**LOC101732696 – xenoxin-1 isoform X1 in Xenopus tropicalis [A0A8J1IVG4]**

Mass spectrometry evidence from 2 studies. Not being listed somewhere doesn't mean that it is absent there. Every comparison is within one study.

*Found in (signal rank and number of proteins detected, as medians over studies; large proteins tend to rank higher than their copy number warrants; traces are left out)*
* toe tip with claw [no. 130 of 2100 (1 study)]
* back skin [no. 150 of 2100 (1 study)]
* stratum corneum [no. 140 of 290 (1 study)]
* toe tip [no. 560 of 2300 (1 study)]

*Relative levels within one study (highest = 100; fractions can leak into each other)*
* back skin 100, toe tip with claw 85, toe tip 19

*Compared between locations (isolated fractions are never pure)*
* clawless outer toe tips vs back skin, in Xenopus tropicalis: 5.4x lower (n=3)